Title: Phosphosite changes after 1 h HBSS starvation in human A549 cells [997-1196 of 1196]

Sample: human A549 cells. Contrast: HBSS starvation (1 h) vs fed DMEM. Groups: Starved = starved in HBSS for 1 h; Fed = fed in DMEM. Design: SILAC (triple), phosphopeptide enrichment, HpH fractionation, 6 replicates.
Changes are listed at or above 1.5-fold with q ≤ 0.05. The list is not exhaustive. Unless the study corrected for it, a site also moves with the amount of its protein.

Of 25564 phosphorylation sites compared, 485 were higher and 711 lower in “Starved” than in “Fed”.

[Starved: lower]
gene	site	accession	name	factor	replicates agreeing
ERBIN	T1116	Q96RT1	Erbin	1.8-fold	4/4
ANLN	S927	Q9NQW6	Anillin	1.8-fold	4/4
DDX21	S71	Q9NR30	Nucleolar RNA helicase 2	1.8-fold	6/6
NOLC1	T610	Q14978	Nucleolar and coiled-body phosphoprotein 1	1.8-fold	6/6
NOLC1	T607	Q14978	Nucleolar and coiled-body phosphoprotein 1	1.8-fold	6/6
ADGRG6	S1195	Q86SQ4	Adhesion G-protein coupled receptor G6	1.8-fold	6/6
ZC3HAV1	T273	Q7Z2W4	Zinc finger CCCH-type antiviral protein 1	1.8-fold	6/6
KNOP1	S265	Q1ED39	Lysine-rich nucleolar protein 1	1.8-fold	6/6
PEAK1	S1217	Q9H792	Inactive tyrosine-protein kinase PEAK1	1.8-fold	6/6
BAP1	S521	Q92560	Ubiquitin carboxyl-terminal hydrolase BAP1	1.8-fold	6/6
PPFIA1	S668	Q13136	Liprin-alpha-1	1.8-fold	6/6
CBX8	S130	Q9HC52	Chromobox protein homolog 8	1.8-fold	6/6
COX17	S14	Q14061	Cytochrome c oxidase copper chaperone	1.8-fold	6/6
KRT7	Y40	P08729	Keratin, type II cytoskeletal 7	1.8-fold	5/5
KIAA1671	S1786	Q9BY89	Uncharacterized protein KIAA1671	1.8-fold	6/6
LARP1	S766	Q6PKG0	La-related protein 1	1.8-fold	6/6
SRRM2	S1648	Q9UQ35	Serine/arginine repetitive matrix protein 2	1.8-fold	5/5
CSNK1A1	T321	P48729	Casein kinase I isoform alpha	1.8-fold	6/6
CDCA2	S309	Q69YH5	Cell division cycle-associated protein 2	1.8-fold	6/6
TFEB	S332	P19484	Transcription factor EB	1.8-fold	5/5
MTDH	S308	Q86UE4	Protein LYRIC	1.8-fold	6/6
ITGB4	S1498	P16144	Integrin beta-4	1.8-fold	6/6
NOLC1	T597	Q14978	Nucleolar and coiled-body phosphoprotein 1	1.8-fold	5/5
AFF1	S750	P51825	AF4/FMR2 family member 1	1.8-fold	6/6
CDCA7L	S117	Q96GN5	Cell division cycle-associated 7-like protein	1.8-fold	6/6
PRRC2C	S2143	Q9Y520	Protein PRRC2C	1.8-fold	6/6
ARL6IP6	T19	Q8N6S5	ADP-ribosylation factor-like protein 6-interacting protein 6	1.8-fold	6/6
CDCA2	S470	Q69YH5	Cell division cycle-associated protein 2	1.7-fold	4/4
TNRC6A	S1750	Q8NDV7	Trinucleotide repeat-containing gene 6A protein	1.7-fold	5/5
NCOR1	T1367	O75376	Nuclear receptor corepressor 1	1.7-fold	6/6
TNRC18	S611	O15417	Trinucleotide repeat-containing gene 18 protein	1.7-fold	6/6
RNF169	T554	Q8NCN4	E3 ubiquitin-protein ligase RNF169	1.7-fold	6/6
KIF22	S543	Q14807	Kinesin-like protein KIF22	1.7-fold	6/6
TDRKH	S278	Q9Y2W6	Tudor and KH domain-containing protein	1.7-fold	6/6
RAB12	S21	Q6IQ22	Ras-related protein Rab-12	1.7-fold	6/6
INTS9	S564	Q9NV88	Integrator complex subunit 9	1.7-fold	5/5
WIZ	S1155	O95785	Protein Wiz	1.7-fold	6/6
MKI67	T2949	P46013	Proliferation marker protein Ki-67	1.7-fold	6/6
MTA1	T564	Q13330	Metastasis-associated protein MTA1	1.7-fold	6/6
MKI67	S713	P46013	Proliferation marker protein Ki-67	1.7-fold	6/6
ANKRD17	S2401	O75179	Ankyrin repeat domain-containing protein 17	1.7-fold	6/6
CGAS	S143	Q8N884	Cyclic GMP-AMP synthase	1.7-fold	6/6
ATRX	S598	P46100	Transcriptional regulator ATRX	1.7-fold	6/6
ITGB4	S1518	P16144	Integrin beta-4	1.7-fold	6/6
MKI67	S579	P46013	Proliferation marker protein Ki-67	1.7-fold	6/6
TMEM131	S1669	Q92545	Transmembrane protein 131	1.7-fold	6/6
INCENP	S72	Q9NQS7	Inner centromere protein	1.7-fold	6/6
PBRM1	S14	Q86U86	Protein polybromo-1	1.7-fold	6/6
SUN1	S138	O94901	SUN domain-containing protein 1	1.7-fold	6/6
TRIP12	S991	Q14669	E3 ubiquitin-protein ligase TRIP12	1.7-fold	6/6
CTDSPL2	S134	Q05D32	CTD small phosphatase-like protein 2	1.7-fold	6/6
GTF3C1	S748	Q12789	General transcription factor 3C polypeptide 1	1.7-fold	5/5
CIT	S1940	O14578	Citron Rho-interacting kinase	1.7-fold	6/6
C2CD2	S649	Q9Y426	C2 domain-containing protein 2	1.7-fold	6/6
BLM	S1310	P54132	RecQ-like DNA helicase BLM	1.7-fold	5/5
GATAD2A	S107	Q86YP4	Transcriptional repressor p66-alpha	1.7-fold	6/6
ATP13A1	S903	Q9HD20	Endoplasmic reticulum transmembrane helix translocase	1.7-fold	5/5
AHNAK	S4516	Q09666	Neuroblast differentiation-associated protein AHNAK	1.7-fold	6/6
PRP4K	S437	Q13523	Serine/threonine-protein kinase PRP4 homolog	1.7-fold	6/6
PHF20	S248	Q9BVI0	PHD finger protein 20	1.7-fold	6/6
CD2AP	S554	Q9Y5K6	CD2-associated protein	1.7-fold	6/6
RSL1D1	S396	O76021	Ribosomal L1 domain-containing protein 1	1.7-fold	6/6
TNKS1BP1	T1282	Q9C0C2	182 kDa tankyrase-1-binding protein	1.7-fold	6/6
MYBBP1A	S1308	Q9BQG0	Myb-binding protein 1A	1.7-fold	6/6
OSBPL8	S314	Q9BZF1	Oxysterol-binding protein-related protein 8	1.7-fold	6/6
RRP1B	S706	Q14684	Ribosomal RNA processing protein 1 homolog B	1.7-fold	6/6
PLEKHA5	S607	Q9HAU0	Pleckstrin homology domain-containing family A member 5	1.7-fold	5/5
ZNF367	S123	Q7RTV3	Zinc finger protein 367	1.7-fold	6/6
KCTD2	S33	Q14681	BTB/POZ domain-containing protein KCTD2	1.7-fold	6/6
TOP1	S112	P11387	DNA topoisomerase 1	1.7-fold	6/6
ANKLE2	S914	Q86XL3	Ankyrin repeat and LEM domain-containing protein 2	1.7-fold	6/6
CDCA3	T76	Q99618	Cell division cycle-associated protein 3	1.7-fold	6/6
SSRP1	S667	Q08945	FACT complex subunit SSRP1	1.7-fold	6/6
RANBP10	S369	Q6VN20	Ran-binding protein 10	1.7-fold	6/6
OSBPL1A	S499	Q9BXW6	Oxysterol-binding protein-related protein 1	1.7-fold	6/6
KRTCAP2	T124	Q8N6L1	Dolichyl-diphosphooligosaccharide--protein glycosyltransferase subunit KCP2	1.7-fold	5/5
OSBPL8	S68	Q9BZF1	Oxysterol-binding protein-related protein 8	1.7-fold	6/6
CCDC9	S202	Q9Y3X0	Coiled-coil domain-containing protein 9	1.7-fold	6/6
GPATCH4	T4	Q5T3I0	G patch domain-containing protein 4	1.7-fold	6/6
SMURF1	S200	Q9HCE7	E3 ubiquitin-protein ligase SMURF1	1.7-fold	5/5
EHMT2	S232	Q96KQ7	Histone-lysine N-methyltransferase EHMT2	1.7-fold	6/6
BRCA1	S1189	P38398	Breast cancer type 1 susceptibility protein	1.7-fold	5/5
HMGN5	T31	P82970	High mobility group nucleosome-binding domain-containing protein 5	1.7-fold	6/6
BOD1L1	T1354	Q8NFC6	Biorientation of chromosomes in cell division protein 1-like 1	1.7-fold	6/6
WDHD1	S1090	O75717	WD repeat and HMG-box DNA-binding protein 1	1.7-fold	6/6
PDCD11	S7	Q14690	Protein RRP5 homolog	1.7-fold	6/6
MAP4	T585	P27816	Microtubule-associated protein 4	1.7-fold	6/6
ORC1	S403	Q13415	Origin recognition complex subunit 1	1.6-fold	5/5
FOXK1	S445	P85037	Forkhead box protein K1	1.6-fold	6/6
RFC1	S312	P35251	Replication factor C subunit 1	1.6-fold	6/6
ELF1	S432	P32519	ETS-related transcription factor Elf-1	1.6-fold	6/6
SCRIB	T826	Q14160	Protein scribble homolog	1.6-fold	6/6
NIFK	S218	Q9BYG3	MKI67 FHA domain-interacting nucleolar phosphoprotein	1.6-fold	6/6
STX10	S134	O60499	Syntaxin-10	1.6-fold	6/6
LASP1	T104	Q14847	LIM and SH3 domain protein 1	1.6-fold	6/6
OSBPL8	S14	Q9BZF1	Oxysterol-binding protein-related protein 8	1.6-fold	6/6
PRRC2C	S779	Q9Y520	Protein PRRC2C	1.6-fold	6/6
MKI67	S1118	P46013	Proliferation marker protein Ki-67	1.6-fold	6/6
FBXO28	S235	Q9NVF7	F-box only protein 28	1.6-fold	6/6
TNKS1BP1	S1715	Q9C0C2	182 kDa tankyrase-1-binding protein	1.6-fold	5/5
TOP2A	S1377	P11388	DNA topoisomerase 2-alpha	1.6-fold	6/6
AFDN	T1330	P55196	Afadin	1.6-fold	5/5
SLC16A7	S448	O60669	Monocarboxylate transporter 2	1.6-fold	5/5
MYBBP1A	T1227	Q9BQG0	Myb-binding protein 1A	1.6-fold	6/6
LMNB1	S23	P20700	Lamin-B1	1.6-fold	6/6
GTF2I	T703	P78347	General transcription factor II-I	1.6-fold	6/6
MKI67	S2466	P46013	Proliferation marker protein Ki-67	1.6-fold	6/6
PBRM1	S636	Q86U86	Protein polybromo-1	1.6-fold	6/6
MARK2	S390	Q7KZI7	Serine/threonine-protein kinase MARK2	1.6-fold	6/6
MYBBP1A	S1232	Q9BQG0	Myb-binding protein 1A	1.6-fold	6/6
PLK1	T210	P53350	Serine/threonine-protein kinase PLK1	1.6-fold	6/6
POLR1G	S285	O15446	DNA-directed RNA polymerase I subunit RPA34	1.6-fold	6/6
BAZ1B	S189	Q9UIG0	Tyrosine-protein kinase BAZ1B	1.6-fold	6/6
TBC1D10B	T152	Q4KMP7	TBC1 domain family member 10B	1.6-fold	6/6
CBX8	S265	Q9HC52	Chromobox protein homolog 8	1.6-fold	6/6
ARHGAP39	S286	Q9C0H5	Rho GTPase-activating protein 39	1.6-fold	6/6
PARP2	S226	Q9UGN5	Poly [ADP-ribose] polymerase 2	1.6-fold	6/6
WIZ	S1012	O95785	Protein Wiz	1.6-fold	6/6
WDR43	S431	Q15061	WD repeat-containing protein 43	1.6-fold	6/6
CDK13	S395	Q14004	Cyclin-dependent kinase 13	1.6-fold	5/5
SRSF6	S303	Q13247	Serine/arginine-rich splicing factor 6	1.6-fold	6/6
INCENP	S899	Q9NQS7	Inner centromere protein	1.6-fold	6/6
RFX7	S299	Q2KHR2	DNA-binding protein RFX7	1.6-fold	6/6
PHC3	S315	Q8NDX5	Polyhomeotic-like protein 3	1.6-fold	6/6
TGIF1	S95	Q15583	Homeobox protein TGIF1	1.6-fold	6/6
NEIL3	S461	Q8TAT5	Endonuclease 8-like 3	1.6-fold	5/5
NPM1	T219	P06748	Nucleophosmin	1.6-fold	5/5
LMNB2	S37	Q03252	Lamin-B2	1.6-fold	6/6
SFPQ	T226	P23246	Splicing factor, proline- and glutamine-rich	1.6-fold	5/5
KLRG2	S158	A4D1S0	Killer cell lectin-like receptor subfamily G member 2	1.6-fold	6/6
TMEM131	S1551	Q92545	Transmembrane protein 131	1.6-fold	6/6
SHANK2	S1613	Q9UPX8	SH3 and multiple ankyrin repeat domains protein 2	1.6-fold	6/6
BAZ1B	S947	Q9UIG0	Tyrosine-protein kinase BAZ1B	1.6-fold	6/6
SPIN1	S124	Q9Y657	Spindlin-1	1.6-fold	6/6
NCKAP5L	S498	Q9HCH0	Nck-associated protein 5-like	1.6-fold	6/6
WIZ	S996	O95785	Protein Wiz	1.6-fold	6/6
FNIP1	S686	Q8TF40	Folliculin-interacting protein 1	1.6-fold	6/6
LMNA	S22	P02545	Prelamin-A/C	1.6-fold	6/6
NBR1	T586	Q14596	Next to BRCA1 gene 1 protein	1.6-fold	6/6
BPTF	S2098	Q12830	Nucleosome-remodeling factor subunit BPTF	1.6-fold	6/6
LMNB2	S419	Q03252	Lamin-B2	1.6-fold	6/6
PODXL2	S596	Q9NZ53	Podocalyxin-like protein 2	1.6-fold	6/6
SCAND1	S13	P57086	SCAN domain-containing protein 1	1.6-fold	6/6
SUPT6H	T1530	Q7KZ85	Transcription elongation factor SPT6	1.6-fold	6/6
POM121	S298	Q96HA1	Nuclear envelope pore membrane protein POM 121	1.6-fold	6/6
CCDC66	S797	A2RUB6	Coiled-coil domain-containing protein 66	1.6-fold	6/6
CDC5L	T442	Q99459	Cell division cycle 5-like protein	1.6-fold	6/6
LMNB2	S422	Q03252	Lamin-B2	1.6-fold	5/5
GTF2I	S210	P78347	General transcription factor II-I	1.6-fold	6/6
MICAL3	S649	Q7RTP6	[F-actin]-monooxygenase MICAL3	1.6-fold	5/5
LMO7	S1586	Q8WWI1	LIM domain only protein 7	1.6-fold	6/6
STK11IP	S777	Q8N1F8	Serine/threonine-protein kinase 11-interacting protein	1.6-fold	6/6
TPX2	S738	Q9ULW0	Targeting protein for Xklp2	1.6-fold	6/6
PRRC2C	T2673	Q9Y520	Protein PRRC2C	1.6-fold	6/6
EMD	S171	P50402	Emerin	1.6-fold	6/6
ZNF335	S418	Q9H4Z2	Zinc finger protein 335	1.6-fold	6/6
NDC1	T414	Q9BTX1	Nucleoporin NDC1	1.6-fold	6/6
GPRIN2	S429	O60269	G protein-regulated inducer of neurite outgrowth 2	1.6-fold	6/6
WIZ	S1010	O95785	Protein Wiz	1.6-fold	6/6
OSBPL10	S201	Q9BXB5	Oxysterol-binding protein-related protein 10	1.6-fold	6/6
SLC6A6	S21	P31641	Sodium- and chloride-dependent taurine transporter	1.6-fold	6/6
LMAN2	T228	Q12907	Vesicular integral-membrane protein VIP36	1.6-fold	6/6
BAIAP2	S261	Q9UQB8	BAR/IMD domain-containing adapter protein 2	1.6-fold	5/5
HNRNPA1	S338	P09651	Heterogeneous nuclear ribonucleoprotein A1	1.6-fold	6/6
RXYLT1	S63	Q9Y2B1	Ribitol-5-phosphate xylosyltransferase 1	1.6-fold	6/6
BAZ2A	S1207	Q9UIF9	Bromodomain adjacent to zinc finger domain protein 2A	1.6-fold	6/6
STX7	S126	O15400	Syntaxin-7	1.6-fold	6/6
AHCTF1	S1222	Q8WYP5	Protein ELYS	1.6-fold	6/6
KDM2A	T550	Q9Y2K7	Lysine-specific demethylase 2A	1.6-fold	6/6
TOR1AIP1	T47	Q5JTV8	Torsin-1A-interacting protein 1	1.6-fold	6/6
AMFR	S523	Q9UKV5	E3 ubiquitin-protein ligase AMFR	1.6-fold	6/6
CDK11B	S283	P21127	Cyclin-dependent kinase 11B	1.6-fold	6/6
CHAMP1	S297	Q96JM3	Chromosome alignment-maintaining phosphoprotein 1	1.6-fold	6/6
MAP1B	S1156	P46821	Microtubule-associated protein 1B	1.5-fold	6/6
RRP15	T104	Q9Y3B9	RRP15-like protein	1.5-fold	6/6
RBM25	S683	P49756	RNA-binding protein 25	1.5-fold	6/6
EPN1	T460	Q9Y6I3	Epsin-1	1.5-fold	6/6
RIPOR1	S401	Q6ZS17	Rho family-interacting cell polarization regulator 1	1.5-fold	6/6
YBX1	S176	P67809	Y-box-binding protein 1	1.5-fold	6/6
MKI67	S507	P46013	Proliferation marker protein Ki-67	1.5-fold	6/6
BLZF1	S15	Q9H2G9	Golgin-45	1.5-fold	6/6
RIOX1	S109	Q9H6W3	Ribosomal oxygenase 1	1.5-fold	6/6
NFXL1	S65	Q6ZNB6	NF-X1-type zinc finger protein NFXL1	1.5-fold	5/5
ZNF106	S861	Q9H2Y7	Zinc finger protein 106	1.5-fold	6/6
ZC3HAV1	S386	Q7Z2W4	Zinc finger CCCH-type antiviral protein 1	1.5-fold	6/6
FNDC3B	S208	Q53EP0	Fibronectin type III domain-containing protein 3B	1.5-fold	6/6
TOR1AIP1	S143	Q5JTV8	Torsin-1A-interacting protein 1	1.5-fold	6/6
RRP1	S383	P56182	Ribosomal RNA processing protein 1 homolog A	1.5-fold	6/6
PLEKHA7	S536	Q6IQ23	Pleckstrin homology domain-containing family A member 7	1.5-fold	6/6
NUP133	S7	Q8WUM0	Nuclear pore complex protein Nup133	1.5-fold	6/6
PTPN1	S295	P18031	Tyrosine-protein phosphatase non-receptor type 1	1.5-fold	6/6
SEPTIN7	T426	Q16181	Septin-7	1.5-fold	6/6
ZNF609	S452	O15014	Zinc finger protein 609	1.5-fold	6/6
ERBIN	S642	Q96RT1	Erbin	1.5-fold	5/5
LOC102724428	S435	A0A0B4J2F2	Serine/threonine-protein kinase SIK1	1.5-fold	6/6
RPL4	S365	P36578	Large ribosomal subunit protein uL4	1.5-fold	6/6
TCOF1	S1257	Q13428	Treacle protein	1.5-fold	6/6
ITGB4	S1515	P16144	Integrin beta-4	1.5-fold	6/6
TMX2	S288	Q9Y320	Thioredoxin-related transmembrane protein 2	1.5-fold	6/6
NR2C2	S55	P49116	Nuclear receptor subfamily 2 group C member 2	1.5-fold	6/6